Triticum aestivum Eukaryotic translation initiation factor 3 subunit M (CAMPLR22A2D_LOCUS333)

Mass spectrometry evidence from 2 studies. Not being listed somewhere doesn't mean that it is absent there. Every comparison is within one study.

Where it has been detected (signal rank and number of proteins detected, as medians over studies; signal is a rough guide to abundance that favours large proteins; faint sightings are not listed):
root	#570 of 6100 (1 study)
leaf	#2200 of 4100 (1 study)

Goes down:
leaves of hydroponically grown wheat seedlings (cultivar Leningradskaya 6); drought (20% PEG-6000, 8 days) vs control: 1.3-fold (n=3)